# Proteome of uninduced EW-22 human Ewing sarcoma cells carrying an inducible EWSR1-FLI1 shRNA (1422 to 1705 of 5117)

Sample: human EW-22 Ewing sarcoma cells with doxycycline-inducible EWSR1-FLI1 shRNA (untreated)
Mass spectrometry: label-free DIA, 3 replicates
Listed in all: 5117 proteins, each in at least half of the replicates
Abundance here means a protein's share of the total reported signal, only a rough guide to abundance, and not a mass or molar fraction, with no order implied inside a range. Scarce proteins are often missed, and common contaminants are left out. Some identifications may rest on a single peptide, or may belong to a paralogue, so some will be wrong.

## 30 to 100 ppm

| symbol | name |
| --- | --- |
| ACADVL | Very long-chain specific acyl-CoA dehydrogenase, mitochondrial |
| ACOT9 | Acyl-coenzyme A thioesterase 9, mitochondrial |
| ADPRS | ADP-ribosylhydrolase ARH3 |
| AHCTF1 | Protein ELYS |
| AK1 | Adenylate kinase isoenzyme 1 |
| AKR7A2 | Aflatoxin B1 aldehyde reductase member 2 |
| ALCAM | CD166 antigen |
| ALDH16A1 | Aldehyde dehydrogenase family 16 member A1 |
| ALDH1L2 | Mitochondrial 10-formyltetrahydrofolate dehydrogenase |
| ALG9 | Alpha-1,2-mannosyltransferase ALG9 |
| ANAPC7 | Anaphase-promoting complex subunit 7 |
| ANK2 | Ankyrin-2 |
| APOOL | MICOS complex subunit MIC27 |
| APP | Amyloid-beta precursor protein |
| ARHGAP1 | Rho GTPase-activating protein 1 |
| ARHGAP35 | Rho GTPase-activating protein 35 |
| ARIH1 | E3 ubiquitin-protein ligase ARIH1 |
| ASNS | Asparagine synthetase [glutamine-hydrolyzing] |
| ATRX | Transcriptional regulator ATRX |
| ATXN2 | Ataxin-2 |
| BAG5 | BAG family molecular chaperone regulator 5 |
| BOD1L1 | Biorientation of chromosomes in cell division protein 1-like 1 |
| CAP2 | Adenylyl cyclase-associated protein 2 |
| CARS1 | Cysteine--tRNA ligase, cytoplasmic |
| CAVIN1 | Caveolae-associated protein 1 |
| CBX1 | Chromobox protein homolog 1 |
| CCDC47 | PAT complex subunit CCDC47 |
| CCDC88A | Girdin |
| CCN1 | CCN family member 1 |
| CCT6B | T-complex protein 1 subunit zeta-2 |
| CD59 | CD59 glycoprotein |
| CD63 | CD63 antigen |
| CDC73 | Parafibromin |
| CDK4 | Cyclin-dependent kinase 4 |
| CDK5RAP3 | CDK5 regulatory subunit-associated protein 3 |
| CDV3 | Protein CDV3 homolog |
| CHLSN | Protein cholesin |
| CLPP | ATP-dependent Clp protease proteolytic subunit, mitochondrial |
| CLPTM1 | Putative lipid scramblase CLPTM1 |
| CMBL | Carboxymethylenebutenolidase homolog |
| CNP | 2',3'-cyclic-nucleotide 3'-phosphodiesterase |
| COASY | Bifunctional coenzyme A synthase |
| COPG2 | Coatomer subunit gamma-2 |
| COPS2 | COP9 signalosome complex subunit 2 |
| COPS3 | COP9 signalosome complex subunit 3 |
| COPS8 | COP9 signalosome complex subunit 8 |
| COPZ1 | Coatomer subunit zeta-1 |
| COX6C | Cytochrome c oxidase subunit 6C |
| CPSF2 | Cleavage and polyadenylation specificity factor subunit 2 |
| CPT1A | Carnitine O-palmitoyltransferase 1, liver isoform |
| CPVL | Probable serine carboxypeptidase CPVL |
| CRTAP | Cartilage-associated protein |
| CYP20A1 | Cytochrome P450 20A1 |
| DAP3 | Small ribosomal subunit protein mS29 |
| DBT | Lipoamide acyltransferase component of branched-chain alpha-keto acid dehydrogenase complex, mitochondrial |
| DDI2 | Protein DDI1 homolog 2 |
| DDRGK1 | DDRGK domain-containing protein 1 |
| DDX27 | Probable ATP-dependent RNA helicase DDX27 |
| DENND4A | C-myc promoter-binding protein |
| DFFA | DNA fragmentation factor subunit alpha |
| DHX29 | ATP-dependent RNA helicase DHX29 |
| DHX37 | Probable ATP-dependent RNA helicase DHX37 |
| DHX8 | ATP-dependent RNA helicase DHX8 |
| DNAJC11 | DnaJ homolog subfamily C member 11 |
| DNAJC7 | DnaJ homolog subfamily C member 7 |
| DNAJC8 | DnaJ homolog subfamily C member 8 |
| DNAJC9 | DnaJ homolog subfamily C member 9 |
| DNM2 | Dynamin-2 |
| DOCK5 | Dedicator of cytokinesis protein 5 |
| DPYSL3 | Dihydropyrimidinase-related protein 3 |
| DUT | Deoxyuridine 5'-triphosphate nucleotidohydrolase, mitochondrial |
| ECHDC1 | Ethylmalonyl-CoA decarboxylase |
| EEF1E1 | Eukaryotic translation elongation factor 1 epsilon-1 |
| EEF2K | Eukaryotic elongation factor 2 kinase |
| EHHADH | Peroxisomal bifunctional enzyme |
| EIF4E | Eukaryotic translation initiation factor 4E |
| EIF5 | Eukaryotic translation initiation factor 5 |
| ENOPH1 | Enolase-phosphatase E1 |
| EXOSC6 | Exosome complex component MTR3 |
| FBLL1 | RNA 2'-O-methyltransferase FBLL1 |
| FKBP2 | Peptidyl-prolyl cis-trans isomerase FKBP2 |
| FKBP8 | Peptidyl-prolyl cis-trans isomerase FKBP8 |
| FTSJ3 | pre-rRNA 2'-O-ribose RNA methyltransferase FTSJ3 |
| FUNDC2 | FUN14 domain-containing protein 2 |
| FXR2 | RNA-binding protein FXR2 |
| GALNT2 | Polypeptide N-acetylgalactosaminyltransferase 2 |
| GAR1 | H/ACA ribonucleoprotein complex subunit 1 |
| GATD3 | Glutamine amidotransferase-like class 1 domain-containing protein 3, mitochondrial |
| GGCT | Gamma-glutamylcyclotransferase |
| GID4 | Glucose-induced degradation protein 4 homolog |
| GIGYF2 | GRB10-interacting GYF protein 2 |
| GIT1 | ARF GTPase-activating protein GIT1 |
| GLB1 | Beta-galactosidase |
| GLUL | Glutamine synthetase |
| GOT1 | Aspartate aminotransferase, cytoplasmic |
| GRIPAP1 | GRIP1-associated protein 1 |
| GRWD1 | Glutamate-rich WD repeat-containing protein 1 |
| GSTM1 | Glutathione S-transferase Mu 1 |
| H6PD | GDH/6PGL endoplasmic bifunctional protein |
| HCCS | Holocytochrome c-type synthase |
| HDGFL2 | Hepatoma-derived growth factor-related protein 2 |
| HDHD5 | Haloacid dehalogenase-like hydrolase domain-containing 5 |
| HEATR1 | HEAT repeat-containing protein 1 |
| HEBP1 | Heme-binding protein 1 |
| HMGA1 | High mobility group protein HMG-I/HMG-Y |
| HTATSF1 | 17S U2 SnRNP complex component HTATSF1 |
| IDH3A | Isocitrate dehydrogenase [NAD] subunit alpha, mitochondrial |
| IDI1 | Isopentenyl-diphosphate Delta-isomerase 1 |
| IFT25 | Intraflagellar transport protein 25 homolog |
| IMPA1 | Inositol monophosphatase 1 |
| INF2 | Inverted formin-2 |
| INTS2 | Integrator complex subunit 2 |
| ITPR2 | Inositol 1,4,5-trisphosphate-gated calcium channel ITPR2 |
| KANK2 | KN motif and ankyrin repeat domain-containing protein 2 |
| LAMA5 | Laminin subunit alpha-5 |
| LIMA1 | LIM domain and actin-binding protein 1 |
| LMO7 | LIM domain only protein 7 |
| LMTK2 | Serine/threonine-protein kinase LMTK2 |
| LNPK | Endoplasmic reticulum junction formation protein lunapark |
| LPP | Lipoma-preferred partner |
| LSM4 | U6 snRNA-associated Sm-like protein LSm4 |
| LUC7L | Putative RNA-binding protein Luc7-like 1 |
| LUZP1 | Leucine zipper protein 1 |
| LYAR | Cell growth-regulating nucleolar protein |
| LZIC | Protein LZIC |
| MAD2L1 | Mitotic spindle assembly checkpoint protein MAD2A |
| MANF | Mesencephalic astrocyte-derived neurotrophic factor |
| MCCC1 | Methylcrotonoyl-CoA carboxylase subunit alpha, mitochondrial |
| MEMO1 | Protein MEMO1 |
| MIER1 | Mesoderm induction early response protein 1 |
| MLEC | Malectin |
| MORF4L2 | Mortality factor 4-like protein 2 |
| MRPL1 | Large ribosomal subunit protein uL1m |
| MRPS34 | Small ribosomal subunit protein mS34 |
| MYH11 | Myosin-11 |
| NAA50 | N-alpha-acetyltransferase 50 |
| NACA2 | Nascent polypeptide-associated complex subunit alpha-2 |
| NAGK | N-acetyl-D-glucosamine kinase |
| NAMPT | Nicotinamide phosphoribosyltransferase |
| NCAM2 | Neural cell adhesion molecule 2 |
| NCAPD2 | Condensin complex subunit 1 |
| NCLN | BOS complex subunit NCLN |
| NCOA5 | Nuclear receptor coactivator 5 |
| NDUFB11 | NADH dehydrogenase [ubiquinone] 1 beta subcomplex subunit 11, mitochondrial |
| NHP2 | H/ACA ribonucleoprotein complex subunit 2 |
| NIPSNAP1 | Protein NipSnap homolog 1 |
| NLE1 | Notchless protein homolog 1 |
| NME2 | Nucleoside diphosphate kinase B |
| NOL9 | Polynucleotide 5'-hydroxyl-kinase NOL9 |
| NRBP1 | Nuclear receptor-binding protein |
| NT5C | 5'(3')-deoxyribonucleotidase, cytosolic type |
| NT5E | 5'-nucleotidase |
| OGT | UDP-N-acetylglucosamine--peptide N-acetylglucosaminyltransferase 110 kDa subunit |
| OR1M1 | Olfactory receptor 1M1 |
| PAIP1 | Polyadenylate-binding protein-interacting protein 1 |
| PALS2 | Protein PALS2 |
| PAPOLA | Poly(A) polymerase alpha |
| PARP9 | Protein mono-ADP-ribosyltransferase PARP9 |
| PBK | Lymphokine-activated killer T-cell-originated protein kinase |
| PBXIP1 | Pre-B-cell leukemia transcription factor-interacting protein 1 |
| PCYOX1 | Prenylcysteine oxidase 1 |
| PDCD6 | Programmed cell death protein 6 |
| PDLIM5 | PDZ and LIM domain protein 5 |
| PDS5A | Sister chromatid cohesion protein PDS5 homolog A |
| PGM2 | Phosphopentomutase |
| PGP | Glycerol-3-phosphate phosphatase |
| PGRMC2 | Membrane-associated progesterone receptor component 2 |
| PHF6 | PHD finger protein 6 |
| PIK3C3 | Phosphatidylinositol 3-kinase catalytic subunit type 3 |
| PITPNA | Phosphatidylinositol transfer protein alpha isoform |
| PLPBP | Pyridoxal phosphate homeostasis protein |
| POGLUT3 | Protein O-glucosyltransferase 3 |
| POLDIP3 | Polymerase delta-interacting protein 3 |
| POLR2A | DNA-directed RNA polymerase II subunit RPB1 |
| PPCS | Phosphopantothenate--cysteine ligase |
| PPP1R7 | Protein phosphatase 1 regulatory subunit 7 |
| PPP4C | Serine/threonine-protein phosphatase 4 catalytic subunit |
| PPT1 | Palmitoyl-protein thioesterase 1 |
| PREB | Guanine nucleotide-exchange factor SEC12 |
| PRKCB | Protein kinase C beta type |
| PRPF31 | U4/U6 small nuclear ribonucleoprotein Prp31 |
| PRPF40A | Pre-mRNA-processing factor 40 homolog A |
| PSMB6 | Proteasome subunit beta type-6 |
| PSME2 | Proteasome activator complex subunit 2 |
| PTGES2 | Prostaglandin E synthase 2 |
| RABEP1 | Rab GTPase-binding effector protein 1 |
| RABGAP1 | Rab GTPase-activating protein 1 |
| RAC1 | Ras-related C3 botulinum toxin substrate 1 |
| RAE1 | mRNA export factor RAE1 |
| RALGAPB | Ral GTPase-activating protein subunit beta |
| RBM10 | RNA-binding protein 10 |
| RBM28 | RNA-binding protein 28 |
| RCN1 | Reticulocalbin-1 |
| RCOR1 | REST corepressor 1 |
| RDH11 | Retinol dehydrogenase 11 |
| RFC4 | Replication factor C subunit 4 |
| RHOA | Transforming protein RhoA |
| RNMT | mRNA cap guanine-N(7) methyltransferase |
| ROCK2 | Rho-associated protein kinase 2 |
| RPF2 | Ribosome production factor 2 homolog |
| RPL26 | Large ribosomal subunit protein uL24 |
| RPRD1B | Regulation of nuclear pre-mRNA domain-containing protein 1B |
| RPS27A | Ubiquitin-ribosomal protein eS31 fusion protein |
| RRP1 | Ribosomal RNA processing protein 1 homolog A |
| RSU1 | Ras suppressor protein 1 |
| RTCA | RNA 3'-terminal phosphate cyclase |
| SAMM50 | Sorting and assembly machinery component 50 homolog |
| SAP18 | Histone deacetylase complex subunit SAP18 |
| SCFD1 | Sec1 family domain-containing protein 1 |
| SDHB | Succinate dehydrogenase [ubiquinone] iron-sulfur subunit, mitochondrial |
| SEC16A | Protein transport protein Sec16A |
| SEC23B | Protein transport protein Sec23B |
| SEC24D | Protein transport protein Sec24D |
| SEC61A1 | Protein transport protein Sec61 subunit alpha isoform 1 |
| SEC61G | Protein transport protein Sec61 subunit gamma |
| SEPTIN11 | Septin-11 |
| SFXN1 | Sideroflexin-1 |
| SIN3A | Paired amphipathic helix protein Sin3a |
| SIPA1 | Signal-induced proliferation-associated protein 1 |
| SKIC2 | Superkiller complex protein 2 |
| SKIC8 | Superkiller complex protein 8 |
| SLC1A5 | Neutral amino acid transporter B(0) |
| SLC25A22 | Mitochondrial glutamate carrier 1 |
| SLC25A25 | Mitochondrial adenyl nucleotide antiporter SLC25A25 |
| SLC26A6 | Solute carrier family 26 member 6 |
| SLFN11 | Schlafen family member 11 |
| SMAP | Small acidic protein |
| SMARCA1 | SWI/SNF-related matrix-associated actin-dependent regulator of chromatin subfamily A member 1 |
| SMARCA5 | SWI/SNF-related matrix-associated actin-dependent regulator of chromatin subfamily A member 5 |
| SMARCC2 | SWI/SNF complex subunit SMARCC2 |
| SNX1 | Sorting nexin-1 |
| SNX18 | Sorting nexin-18 |
| SNX2 | Sorting nexin-2 |
| SNX9 | Sorting nexin-9 |
| SPARC | SPARC |
| SPECC1L | Cytospin-A |
| SRRM1 | Serine/arginine repetitive matrix protein 1 |
| SRSF4 | Serine/arginine-rich splicing factor 4 |
| SSR3 | Translocon-associated protein subunit gamma |
| STAT1 | Signal transducer and activator of transcription 1-alpha/beta |
| STK4 | Serine/threonine-protein kinase 4 |
| STX7 | Syntaxin-7 |
| STXBP1 | Syntaxin-binding protein 1 |
| SUCLA2 | Succinate--CoA ligase [ADP-forming] subunit beta, mitochondrial |
| SUCLG1 | Succinate--CoA ligase [ADP/GDP-forming] subunit alpha, mitochondrial |
| SUFU | Suppressor of fused homolog |
| SUGP2 | SURP and G-patch domain-containing protein 2 |
| SYPL1 | Synaptophysin-like protein 1 |
| TAF15 | TATA-binding protein-associated factor 2N |
| TATDN1 | Deoxyribonuclease TATDN1 |
| TCEA1 | Transcription elongation factor A protein 1 |
| TECR | Very-long-chain enoyl-CoA reductase |
| TMED2 | Transmembrane emp24 domain-containing protein 2 |
| TMED9 | Transmembrane emp24 domain-containing protein 9 |
| TMEM109 | Voltage-gated monoatomic cation channel TMEM109 |
| TMEM63A | Mechanosensitive cation channel TMEM63A |
| TOMM20 | Mitochondrial import receptor subunit TOM20 homolog |
| TP53 | Cellular tumor antigen p53 |
| TPM1 | Tropomyosin alpha-1 chain |
| TPT1 | Translationally-controlled tumor protein |
| TRIM25 | E3 ubiquitin/ISG15 ligase TRIM25 |
| TSPO | Translocator protein |
| TUBGCP3 | Gamma-tubulin complex component 3 |
| UBE2M | NEDD8-conjugating enzyme Ubc12 |
| UBE2O | (E3-independent) E2 ubiquitin-conjugating enzyme |
| UBXN7 | UBX domain-containing protein 7 |
| USP24 | Ubiquitin carboxyl-terminal hydrolase 24 |
| USP8 | Ubiquitin carboxyl-terminal hydrolase 8 |
| USP9X | Ubiquitin carboxyl-terminal hydrolase 9X |
| VAC14 | Protein VAC14 homolog |
| VPS13C | Intermembrane lipid transfer protein VPS13C |
| VPS4B | Vacuolar protein sorting-associated protein 4B |
| VTA1 | Vacuolar protein sorting-associated protein VTA1 homolog |
| WDR43 | WD repeat-containing protein 43 |
| WDR77 | Methylosome protein WDR77 |
| WDR82 | WD repeat-containing protein 82 |
| WTAP | Pre-mRNA-splicing regulator WTAP |
| XPNPEP1 | Xaa-Pro aminopeptidase 1 |
| YKT6 | Synaptobrevin homolog YKT6 |
| YLPM1 | YLP motif-containing protein 1 |
| YRDC | Threonylcarbamoyl-AMP synthase |
| ZC3H11A | Zinc finger CCCH domain-containing protein 11A |
| ZNF638 | Zinc finger protein 638 |
| ZW10 | Centromere/kinetochore protein zw10 homolog |